== PDIL5-2 Protein disulfide-isomerase 5-2, Arabidopsis thaliana ==

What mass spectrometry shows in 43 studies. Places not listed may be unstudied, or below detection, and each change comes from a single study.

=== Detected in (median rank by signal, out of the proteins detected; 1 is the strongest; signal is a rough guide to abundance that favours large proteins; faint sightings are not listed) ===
  leaf trichomes — rank 220 of 940 (1 study)
  mature pollen — rank 740 of 3700 (1 study)
  cell suspension culture — rank 1300 of 4800 (1 study)
  seed — rank 1600 of 7800 (1 study)
  leaf epidermis — rank 1200 of 3700 (1 study)
  leaf epidermis (Arabidopsis thaliana with Fusarium graminearum) — rank 1300 of 3600 (1 study)
  cultured cells — rank 1300 of 3500 (3 studies, 920 to 3100)
  root — rank 1900 of 5700 (6 studies, 950 to 5000)
  seedling — rank 1900 of 4500 (12 studies, middle half 1600 to 2100)
  leaf — rank 1600 of 3100 (7 studies, 1200 to 2000)
  dry seed — rank 1700 of 2800 (1 study)
  rosette — rank 2200 of 4600 (2 studies, 1800 to 2600)
  shoot — rank 2300 of 4400 (5 studies, 1200 to 3700)
  whole plant — rank 2500 of 4800 (4 studies, 1800 to 3300)

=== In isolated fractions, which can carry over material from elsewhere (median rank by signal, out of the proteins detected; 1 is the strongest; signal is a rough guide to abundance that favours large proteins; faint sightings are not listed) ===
  seed, monosomes — rank 1100 of 6300 (1 study)
  root, plasma membrane — rank 1000 of 4800 (1 study)
  seed, polysomes — rank 1300 of 5300 (1 study)

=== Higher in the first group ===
  leaves of 28-day-old Arabidopsis thaliana plants | pNHP1 line vs wild type | 1.6x (n=3)

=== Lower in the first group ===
  seeds of Arabidopsis thaliana accession Cvi-0 vs seeds of Arabidopsis thaliana accession Col-0 | Cvi-0 vs Col-0, imbibed seeds, polysomal fraction | 1.9x (n=3)
  Arabidopsis thaliana Col-0 plants | carbon starvation vs control with carbon | 1.8x (n=4)
  Arabidopsis thaliana plants | nitrogen starvation vs control with nitrogen, in atg7 knockout | 1.8x (n=4)
  Arabidopsis thaliana plants | carbon starvation vs control with carbon, in atg8 nine-gene mutant | 1.8x (n=4)

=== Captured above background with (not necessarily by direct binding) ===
  streptavidin pull-downs from roots of Arabidopsis thaliana seedlings fed biotin | CASP1-TurboID vs plasma membrane TurboID (SYP122) | quantified only in CASP1-TurboID (n=3)
  anti-GFP pull-downs from three-week-old Arabidopsis thaliana plants | SWP73A-YFP pull-down vs YFP-only control | 2.2x (n=6)
  anti-GFP pull-downs from three-week-old Arabidopsis thaliana plants | SWP73B-YFP pull-down vs YFP-only control | 3.7x (n=6)